## LOC100217177 Ribosome-recycling factor, chloroplastic in Zea mays

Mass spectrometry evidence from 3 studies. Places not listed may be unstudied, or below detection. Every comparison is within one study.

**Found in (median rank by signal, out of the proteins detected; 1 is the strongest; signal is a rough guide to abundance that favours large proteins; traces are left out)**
  leaf (Zea mays with Bipolaris maydis) | #190 of 680 (1 study)
  leaf | #420 of 1500 (2 studies, 240 to 600)

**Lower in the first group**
  water stress vs well-watered — leaves of drought-sensitive popcorn inbred line L61 (Zea mays var. everta) — 3.3x (n=3)